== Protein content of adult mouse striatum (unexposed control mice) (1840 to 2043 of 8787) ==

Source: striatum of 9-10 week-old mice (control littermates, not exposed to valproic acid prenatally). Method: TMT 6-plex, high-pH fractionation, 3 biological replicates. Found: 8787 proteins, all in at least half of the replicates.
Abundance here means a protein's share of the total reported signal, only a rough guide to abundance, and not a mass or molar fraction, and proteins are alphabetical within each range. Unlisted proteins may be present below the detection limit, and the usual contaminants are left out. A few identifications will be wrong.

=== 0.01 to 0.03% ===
Lysophosphatidylserine lipase ABHD12 (Abhd12) [Q99LR1]; Acetylcholinesterase (Ache) [P21836]; Acyl-coenzyme A thioesterase 1 (Acot1) [O55137]; Acyl-coenzyme A thioesterase 13 (Acot13) [Q9CQR4]; Peroxisomal acyl-coenzyme A oxidase 1 (Acox1) [Q9R0H0]; Fatty acid CoA ligase Acsl3 (Acsl3) [Q9CZW4]; ADP-ribosylhydrolase ARH1 (Adprh) [P54923]; Adenylosuccinate synthetase isozyme 1 (Adss1) [P28650]; AH receptor-interacting protein (Aip) [O08915]; Adenylate kinase 4, mitochondrial (Ak4) [Q9WUR9]; Alsin (Als2) [Q920R0]; Anaphase-promoting complex subunit 1 (Anapc1) [P53995]; Ankyrin repeat and LEM domain-containing protein 2 (Ankle2) [Q6P1H6]; Anoctamin-3 (Ano3) [A2AHL1]; AP-3 complex subunit beta-1 (Ap3b1) [Q9Z1T1]; AP-3 complex subunit mu-2 (Ap3m2) [Q8R2R9]; Actin-related protein 2/3 complex subunit 3 (Arpc3) [Q9JM76]; Actin-related protein 2/3 complex subunit 5-like protein (Arpc5l) [Q9D898]; Beta-arrestin-1 (Arrb1) [Q8BWG8]; Argininosuccinate lyase (Asl) [Q91YI0]; Asparagine synthetase [glutamine-hydrolyzing] (Asns) [Q61024]; Autophagy-related protein 16-1 (Atg16l1) [Q8C0J2]; Phospholipid-transporting ATPase IB (Atp8a2) [P98200]; 2-oxoisovalerate dehydrogenase subunit alpha, mitochondrial (Bckdha) [P50136]; Complement component 1 Q subcomponent-binding protein, mitochondrial (C1qbp) [O35658]; Calpain-1 catalytic subunit (Capn1) [O35350]; CD82 antigen (Cd82) [P40237].
Cell division cycle protein 23 homolog (Cdc23) [Q8BGZ4]; Cadherin EGF LAG seven-pass G-type receptor 2 (Celsr2) [Q9R0M0]; Ceramide transfer protein (Cert1) [Q9EQG9]; N-chimaerin (Chn1) [Q91V57]; Calcineurin B homologous protein 1 (Chp1) [P61022]; Protein capicua homolog (Cic) [Q924A2]; Chloride intracellular channel protein 4 (Clic4) [Q9QYB1]; Calmin (Clmn) [Q8C5W0]; Mitochondrial disaggregase (Clpb) [Q60649]; ATP-dependent clpX-like chaperone, mitochondrial (Clpx) [Q9JHS4]; UMP-CMP kinase (Cmpk1) [Q9DBP5]; Metal transporter CNNM1 (Cnnm1) [Q0GA42]; Contactin-4 (Cntn4) [Q69Z26]; Coatomer subunit gamma-1 (Copg1) [Q9QZE5]; COP9 signalosome complex subunit 7a (Cops7a) [Q9CZ04]; Adapter molecule crk (Crk) [Q64010]; Quinone oxidoreductase (Cryz) [P47199]; Cystatin-C (Cst3) [P21460]; CTP synthase 1 (Ctps1) [P70698]; Dihydroorotate dehydrogenase (quinone), mitochondrial (Dhodh) [O35435]; DnaJ homolog subfamily A member 3, mitochondrial (Dnaja3) [Q99M87]; DnaJ homolog subfamily B member 4 (Dnajb4) [Q9D832]; Dynamin-2 (Dnm2) [P39054]; Enhancer of mRNA-decapping protein 4 (Edc4) [Q3UJB9]; Eukaryotic translation initiation factor 3 subunit E (Eif3e) [P60229]; Eukaryotic translation initiation factor 3 subunit G (Eif3g) [Q9Z1D1]; Eukaryotic translation initiation factor 3 subunit J-B (Eif3j2) [Q66JS6].
ELAV-like protein 1 (Elavl1) [P70372]; ELMO domain-containing protein 1 (Elmod1) [Q3V1U8]; Elongin-C (Eloc) [P83940]; Echinoderm microtubule-associated protein-like 2 (Eml2) [Q7TNG5]; Protein enabled homolog (Enah) [Q03173]; Glycerophosphocholine cholinephosphodiesterase ENPP6 (Enpp6) [Q8BGN3]; Ectopic P granules protein 5 homolog (Epg5) [Q80TA9]; Epoxide hydrolase 1 (Ephx1) [Q9D379]; Enhancer of rudimentary homolog (Erh) [P84089]; Endoplasmic reticulum resident protein 44 (Erp44) [Q9D1Q6]; F-box/LRR-repeat protein 16 (Fbxl16) [A2RT62]; Acidic fibroblast growth factor intracellular-binding protein (Fibp) [Q9JI19]; Ketosamine-3-kinase (Fn3krp) [Q8K274]; FSD1-like protein (Fsd1l) [Q8BYN5]; Far upstream element-binding protein 1 (Fubp1) [Q91WJ8]; 1,4-alpha-glucan-branching enzyme (Gbe1) [Q9D6Y9]; Glycine dehydrogenase (decarboxylating), mitochondrial (Gldc) [Q91W43]; Guanine nucleotide-binding protein G(I)/G(S)/G(O) subunit gamma-2 (Gng2) [P63213]; Golgin subfamily A member 2 (Golga2) [Q921M4]; Glycerophosphocholine phosphodiesterase GPCPD1 (Gpcpd1) [Q8C0L9]; G-protein coupled receptor-associated sorting protein 1 (Gprasp1) [Q5U4C1]; G-protein-signaling modulator 1 (Gpsm1) [Q6IR34]; Glutamate receptor-interacting protein 1 (Grip1) [Q925T6]; Beta-adrenergic receptor kinase 1 (Grk2) [Q99MK8]; Glutathione S-transferase kappa 1 (Gstk1) [Q9DCM2]; Histone deacetylase 11 (Hdac11) [Q91WA3]; Heterogeneous nuclear ribonucleoprotein A0 (Hnrnpa0) [Q9CX86].
Heterogeneous nuclear ribonucleoprotein D-like (Hnrnpdl) [Q9Z130]; Ras GTPase-activating-like protein IQGAP2 (Iqgap2) [Q3UQ44]; Junctional adhesion molecule C (Jam3) [Q9D8B7]; Katanin p80 WD40 repeat-containing subunit B1 (Katnb1) [Q8BG40]; A-type voltage-gated potassium channel KCND2 (Kcnd2) [Q9Z0V2]; UPF0606 protein KIAA1549 (Kiaa1549) [Q68FD9]; Kinesin heavy chain isoform 5A (Kif5a) [P33175]; Kinase suppressor of Ras 1 (Ksr1) [Q61097]; Kinase suppressor of Ras 2 (Ksr2) [Q3UVC0]; Kynurenine--oxoglutarate transaminase 3 (Kyat3) [Q71RI9]; Leucine-rich repeat LGI family member 3 (Lgi3) [Q8K406]; Leucine-rich repeat transmembrane neuronal protein 4 (Lrrtm4) [Q80XG9]; Luc7-like protein 3 (Luc7l3) [Q5SUF2]; Acyl-protein thioesterase 2 (Lypla2) [Q9WTL7]; Leucine zipper putative tumor suppressor 1 (Lzts1) [P60853]; Microtubule-associated protein 9 (Map9) [Q3TRR0]; Mitochondrial fission factor (Mff) [Q6PCP5]; Malectin (Mlec) [Q6ZQI3]; Myelin-associated oligodendrocyte basic protein (Mobp) [Q9D2P8]; Phosphatidylinositol-3,5-bisphosphate 3-phosphatase MTMR2 (Mtmr2) [Q9Z2D1]; Myosin light chain kinase, smooth muscle (Mylk) [Q6PDN3]; NAD kinase 2, mitochondrial (Nadk2) [Q8C5H8]; N-acetylneuraminate-9-phosphate synthase (Nans) [Q99J77]; Neurocalcin-delta (Ncald) [Q91X97]; Neutral cholesterol ester hydrolase 1 (Nceh1) [Q8BLF1]; Complex I intermediate-associated protein 30, mitochondrial (Ndufaf1) [Q9CWX2]; NADH dehydrogenase [ubiquinone] 1 beta subcomplex subunit 6 (Ndufb6) [Q3UIU2].
NADH dehydrogenase [ubiquinone] iron-sulfur protein 6, mitochondrial (Ndufs6) [P52503]; E3 ubiquitin-protein ligase NEDD4 (Nedd4) [P46935]; Nidogen-1 (Nid1) [P10493]; Neuroligin-2 (Nlgn2) [Q69ZK9]; Nuclear protein localization protein 4 homolog (Nploc4) [P60670]; Neuronal pentraxin-1 (Nptx1) [Q62443]; BDNF/NT-3 growth factors receptor (Ntrk2) [P15209]; NudC domain-containing protein 3 (Nudcd3) [Q8R1N4]; Numb-like protein (Numbl) [O08919]; Nuclear pore membrane glycoprotein 210 (Nup210) [Q9QY81]; Nuclear pore complex protein Nup214 (Nup214) [Q80U93]; Oligophrenin-1 (Ophn1) [Q99J31]; Oxysterol-binding protein 2 (Osbp2) [Q5QNQ6]; Serine/threonine-protein kinase PAK 2 (Pak2) [Q8CIN4]; Pre-B-cell leukemia transcription factor-interacting protein 1 (Pbxip1) [Q3TVI8]; Pericentriolar material 1 protein (Pcm1) [Q9R0L6]; Ethanolamine-phosphate cytidylyltransferase (Pcyt2) [Q922E4]; PRKCA-binding protein (Pick1) [Q62083]; Phosphatidylinositol 3-kinase catalytic subunit type 3 (Pik3c3) [Q6PF93]; 1-phosphatidylinositol 4,5-bisphosphate phosphodiesterase beta-3 (Plcb3) [P51432]; Phospholipid phosphatase 3 (Plpp3) [Q99JY8]; Plastin-1 (Pls1) [Q3V0K9]; DNA-directed RNA polymerase II subunit RPB2 (Polr2b) [Q8CFI7]; Serine/threonine-protein phosphatase 2B catalytic subunit beta isoform (Ppp3cb) [P48453]; 5'-AMP-activated protein kinase catalytic subunit alpha-2 (Prkaa2) [Q8BRK8]; Major prion protein (Prnp) [P04925]; Pre-mRNA-processing factor 40 homolog A (Prpf40a) [Q9R1C7].
26S proteasome non-ATPase regulatory subunit 4 (Psmd4) [O35226]; 26S proteasome non-ATPase regulatory subunit 5 (Psmd5) [Q8BJY1]; Prostaglandin E synthase 2 (Ptges2) [Q8BWM0]; Purine-rich element-binding protein gamma (Purg) [Q8R4E6]; Rab11 family-interacting protein 2 (Rab11fip2) [G3XA57]; RNA-binding protein Raly (Raly) [Q64012]; Ran-specific GTPase-activating protein (Ranbp1) [P34022]; E3 ubiquitin-protein ligase RBBP6 (Rbbp6) [P97868]; Protein RCC2 (Rcc2) [Q8BK67]; Receptor expression-enhancing protein 2 (Reep2) [Q8VCD6]; Rho-related GTP-binding protein RhoB (Rhob) [P62746]; Rho-related GTP-binding protein RhoG (Rhog) [P84096]; Large ribosomal subunit protein uL1 (Rpl10a) [P53026]; Large ribosomal subunit protein eL20 (Rpl18a) [P62717]; Large ribosomal subunit protein eL33 (Rpl35a) [O55142]; Large ribosomal subunit protein uL2 (Rpl8) [P62918]; Small ribosomal subunit protein uS13 (Rps18) [P62270]; Small ribosomal subunit protein uS4 (Rps9) [Q6ZWN5]; NAD(+) hydrolase SARM1 (Sarm1) [Q6PDS3]; Secretory carrier-associated membrane protein 5 (Scamp5) [Q9JKD3]; Small glutamine-rich tetratricopeptide repeat-containing protein alpha (Sgta) [Q8BJU0]; SH3 and PX domain-containing protein 2A (Sh3pxd2a) [O89032]; Sodium/potassium/calcium exchanger 2 (Slc24a2) [Q8BUN9]; Mitochondrial carnitine/acylcarnitine carrier protein (Slc25a20) [Q9Z2Z6]; Mitochondrial adenyl nucleotide antiporter SLC25A25 (Slc25a25) [A2ASZ8]; Proton-coupled zinc antiporter SLC30A9, mitochondrial (Slc30a9) [Q5IRJ6]; Stromal membrane-associated protein 1 (Smap1) [Q91VZ6].
Synaptosomal-associated protein 29 (Snap29) [Q9ERB0]; Gamma-synuclein (Sncg) [Q9Z0F7]; U1 small nuclear ribonucleoprotein 70 kDa (Snrnp70) [Q62376]; Sorting nexin-27 (Snx27) [Q3UHD6]; Sorting nexin-30 (Snx30) [Q8CE50]; Sorbitol dehydrogenase (Sord) [Q64442]; Sortilin-related receptor (Sorl1) [O88307]; Serine racemase (Srr) [Q9QZX7]; Serine/arginine-rich splicing factor 7 (Srsf7) [Q8BL97]; FACT complex subunit SSRP1 (Ssrp1) [Q08943]; Striatin-3 (Strn3) [Q9ERG2]; Striatin-4 (Strn4) [P58404]; Sulfotransferase 4A1 (Sult4a1) [P63046]; Synapsin-3 (Syn3) [Q8JZP2]; Tax1-binding protein 1 homolog (Tax1bp1) [Q3UKC1]; TBC1 domain family member 24 (Tbc1d24) [Q3UUG6]; TBC1 domain family member 9B (Tbc1d9b) [Q5SVR0]; Tubulin-specific chaperone D (Tbcd) [Q8BYA0]; Tubulin-specific chaperone E (Tbce) [Q8CIV8]; THO complex subunit 2 (Thoc2) [B1AZI6]; Mitochondrial import inner membrane translocase subunit Tim13 (Timm13) [P62075]; Protein disulfide-isomerase TMX3 (Tmx3) [Q8BXZ1]; Tensin-1 (Tns1) [E9Q0S6]; Toll-interacting protein (Tollip) [Q9QZ06]; Mitochondrial import receptor subunit TOM40 homolog (Tomm40) [Q9QYA2]; TNF receptor-associated factor 3 (Traf3) [Q60803]; Transformation/transcription domain-associated protein (Trrap) [Q80YV3].
Tetraspanin-2 (Tspan2) [Q922J6]; Tau-tubulin kinase 1 (Ttbk1) [Q6PCN3]; U2 snRNP-associated SURP motif-containing protein (U2surp) [Q6NV83]; Ubiquitin-conjugating enzyme E2 N (Ube2n) [P61089]; Ubiquilin-2 (Ubqln2) [Q9QZM0]; Ubiquitin carboxyl-terminal hydrolase isozyme L3 (Uchl3) [Q9JKB1]; Ubiquitin carboxyl-terminal hydrolase 25 (Usp25) [P57080]; Vacuolar protein sorting-associated protein 16 homolog (Vps16) [Q920Q4]; Vacuolar protein sorting-associated protein 29 (Vps29) [Q9QZ88]; VPS35 endosomal protein-sorting factor-like (Vps35l) [Q8BWQ6]; Vam6/Vps39-like protein (Vps39) [Q8R5L3]; WASH complex subunit 2 (Washc2) [Q6PGL7]; WD repeat-containing protein 11 (Wdr11) [Q8K1X1]; 3'-5' RNA helicase YTHDC2 (Ythdc2) [B2RR83]; Palmitoyltransferase ZDHHC5 (Zdhhc5) [Q8VDZ4].